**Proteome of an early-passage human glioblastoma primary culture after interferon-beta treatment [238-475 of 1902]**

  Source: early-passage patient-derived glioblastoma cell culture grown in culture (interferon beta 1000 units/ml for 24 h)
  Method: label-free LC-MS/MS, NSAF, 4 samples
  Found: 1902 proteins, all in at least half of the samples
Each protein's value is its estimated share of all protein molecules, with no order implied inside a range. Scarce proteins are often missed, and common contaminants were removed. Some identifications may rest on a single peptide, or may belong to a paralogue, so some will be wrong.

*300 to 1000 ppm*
  ACADVL
  ACTR2
  ACTR3
  AGRN
  ALDH18A1
  ANXA2
  AP2M1
  APMAP
  ARF1
  ARHGAP1
  ARPC2
  ASAH1
  BCAM
  BCAP31
  BSG
  CALM1
  CAND1
  CAPN2
  CAPZA2
  CAPZB
  CCT3
  CCT4
  CCT6A
  CCT7
  CCT8
  CD44
  CDH13
  CFL1
  CLIC4
  CNN2
  CNP
  COL4A1
  COL4A2
  COL5A2
  COL8A1
  COLGALT1
  COMT
  COPA
  COPB1
  COPG1
  CRYAB
  CS
  CSRP1
  CSRP2
  CTSB
  CTTN
  DCTN2
  DDB1
  DDOST
  DDX1
  DDX17
  DDX39A
  DDX5
  DNAJB11
  DPYSL3
  EEF1B2
  EEF1D
  EFTUD2
  EIF2S1
  EIF4G1
  ELAVL1
  ELN
  EMC1
  EMD
  ENDOD1
  ENG
  EPHX1
  ERP29
  ERP44
  ETFA
  FH
  FHL2
  FKBP9
  FUBP1
  GJA1
  GLG1
  GLS
  GLUD2
  GNAI2
  GNB1
  GPI
  GRN
  GSTP1
  H2AC1
  HADHB
  HLA-A
  HLA-C
  HNRNPA1
  HNRNPA3
  HNRNPC
  HNRNPH2
  HNRNPR
  HNRNPUL2
  HP1BP3
  HSD17B10
  HSD17B4
  HSP90AA1
  HSPA2
  HTRA1
  IARS1
  IFIT1
  IFIT3
  ILK
  IMMT
  IPO5
  ITGA5
  ITGA7
  ITGB5
  KHSRP
  KIF5B
  KPNB1
  LAMA4
  LDHB
  LGALS3
  LMAN1
  LMNB1
  LMOD1
  LONP1
  LPP
  LRPPRC
  LRRC59
  MACROH2A1
  MTDH
  MX2
  MYH14
  MYL12B
  MYL6B
  NCEH1
  NIBAN2
  NID1
  NID2
  NME2
  NNT
  NOMO1
  NONO
  NSF
  NUCB1
  NUCB2
  OGDH
  P3H1
  PABPC1
  PALM2AKAP2
  PARK7
  PARVA
  PAWR
  PCYOX1
  PDGFRB
  PFKP
  PGAM1
  PHB1
  PHB2
  PICALM
  PLIN3
  PLOD3
  PLXNB2
  PPME1
  PPP1CB
  PPP2R1A
  PRDX1
  PRDX3
  PRPF8
  PRSS23
  PSAP
  PSMC2
  PSMD2
  PTGIS
  PYGB
  RAB23
  RAB7A
  RAI14
  RCN3
  RHOA
  RPL10A
  RPL12
  RPL3
  RPL4
  RPL6
  RPL7
  RPL7A
  RPL9
  RPLP0
  RPLP2
  RPS15A
  RPS2
  RPS27A
  RPS3
  RPS3A
  RPS7
  RPS9
  RPSA
  RRAS2
  SAMHD1
  SCARB2
  SEC31A
  SEPTIN9
  SF3B1
  SF3B2
  SHMT2
  SLC25A3
  SLC44A2
  SLC4A7
  SORBS3
  SRSF1
  SSB
  STOM
  STT3A
  SUN2
  SURF4
  SYNCRIP
  SYNM
  TAP1
  TCP1
  TES
  TFRC
  TGFB1I1
  TINAGL1
  TMEM43
  TMOD3
  TNC
  TNKS1BP1
  TPM3
  TRIM28
  TUBB6
  TUFM
  UGDH
  UQCRC1
  UQCRC2
  USO1
  VAT1
  VDAC2
  VPS35
  WARS1
  YBX1
  YWHAB
  YWHAE
  YWHAG
  YWHAQ
  YWHAZ